## Oas1d – Inactive 2'-5'-oligoadenylate synthase 1D in Mus musculus

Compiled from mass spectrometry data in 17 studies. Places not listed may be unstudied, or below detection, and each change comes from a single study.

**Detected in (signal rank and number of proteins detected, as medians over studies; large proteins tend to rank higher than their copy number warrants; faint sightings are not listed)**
MII oocytes — rank 71 of 3800 (4 studies, 62 to 73)
late 1-cell embryo — rank 84 of 5200 (2 studies, 80 to 88)
oocytes — rank 59 of 2000 (5 studies, 30 to 350)
late 2-cell embryo — rank 96 of 5200 (2 studies, 94 to 98)
metaphase II oocytes — rank 65 of 1600 (1 study)
2-cell embryo — rank 70 of 1800 (2 studies, 65 to 76)
1-cell embryo — rank 76 of 2000 (2 studies, 61 to 91)
4-cell embryo — rank 98 of 1700 (4 studies, 91 to 100)
8-cell embryo — rank 120 of 1900 (4 studies, 94 to 170)
oocytes and preimplantation embryos — rank 190 of 2600 (1 study)
morula — rank 200 of 2400 (4 studies, 170 to 1300)
full-grown oocytes — rank 340 of 3200 (2 studies, 240 to 430)
germinal vesicle oocytes — rank 370 of 3800 (2 studies, 88 to 660)
blastocyst — rank 610 of 4200 (3 studies, 590 to 1400)
colon — rank 3300 of 8800 (1 study)
mini-oocytes — rank 4100 of 6000 (1 study)
ovary — rank 4900 of 7900 (1 study)

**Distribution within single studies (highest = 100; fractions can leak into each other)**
1-cell embryo 100, metaphase II oocytes 92, 2-cell embryo 89, germinal vesicle oocytes 54, down to blastocyst 6
MII oocytes 100, 4-cell embryo 83, late 2-cell embryo 82, late 1-cell embryo 78, down to blastocyst 11

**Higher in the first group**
postnatal day 15 vs day 10 — oocytes isolated from mouse ovaries — 29-fold (n=6)
postnatal day 21 vs day 15 — oocytes isolated from mouse ovaries — 2.1-fold (n=6)

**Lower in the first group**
blastocyst vs full-grown oocyte — blastocysts from C57BL/6J female x PWK/PhJ male mice, cultured in vitro from 8-cell embryos vs full-grown oocytes of C57BL/6J female mice — 20-fold (n=2)
4F mini-oocytes (day 21) vs in vivo fully grown oocytes — oocyte-like cells (mini-oocytes) induced in culture from mouse embryonic stem cells vs fully grown oocytes collected from ovaries of mice — 67-fold (n=3)
8F mini-oocytes (day 21) vs in vivo fully grown oocytes — oocyte-like cells (mini-oocytes) induced in culture from mouse embryonic stem cells vs fully grown oocytes collected from ovaries of mice — 67-fold (n=3)
morula vs 8-cell embryo — mouse oocytes and pre-implantation embryos, zona pellucida removed — 2.4-fold (n=2)